## Mus musculus Piwil2, Piwi-like protein 2

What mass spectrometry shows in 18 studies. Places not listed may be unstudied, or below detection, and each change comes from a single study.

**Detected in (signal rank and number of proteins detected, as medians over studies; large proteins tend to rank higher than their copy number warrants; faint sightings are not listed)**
* spermatogonia	rank 640 of 5900 (2 studies, 520 to 750)
* round spermatids	rank 670 of 6100 (2 studies, 130 to 1200)
* spermatocytes	rank 800 of 7000 (1 study)
* testis	rank 790 of 5500 (8 studies, middle half 420 to 1200)
* frontal cortex	rank 1200 of 4200 (1 study)
* oocytes	rank 1300 of 4700 (2 studies, 370 to 2300)
* mini-oocytes	rank 2000 of 6000 (1 study)
* full-grown oocytes	rank 2000 of 4200 (1 study)
* embryonic stem cells	rank 4300 of 7200 (1 study)

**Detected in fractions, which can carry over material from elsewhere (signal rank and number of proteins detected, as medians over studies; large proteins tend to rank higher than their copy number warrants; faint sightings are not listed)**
* pachytene/diplotene/diakinesis spermatocytes, chromatin	rank 76 of 2000 (1 study)

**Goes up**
* sorted male germ cells from mouse testis; early pachytene vs zygotene spermatocytes: 3.2-fold (n=3)

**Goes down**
* oocytes isolated from mouse ovaries; postnatal day 5 vs day 2: 1.5-fold (n=6)
* oocytes isolated from mouse ovaries; postnatal day 15 vs day 10: 3.4-fold (n=6)
* oocytes isolated from mouse ovaries; postnatal day 21 vs day 15: 1.7-fold (n=6)
* sorted male germ cells from mouse testis; round spermatids vs late diplotene spermatocytes: 1.6-fold (n=3)
* testis of 11-month-old male mice; human aromatase overexpression (AROM+) vs wild type: 1.8-fold (n=3)
* testes of adult mice; Mov10l1 conditional knockout vs littermate control: 2.2-fold (n=5)

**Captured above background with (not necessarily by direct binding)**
* anti-IgG and anti-ASZ1 immunoprecipitates from adult wild-type mouse testis; ASZ1 pull-down vs IgG control: quantified only in ASZ1 IP (n=2)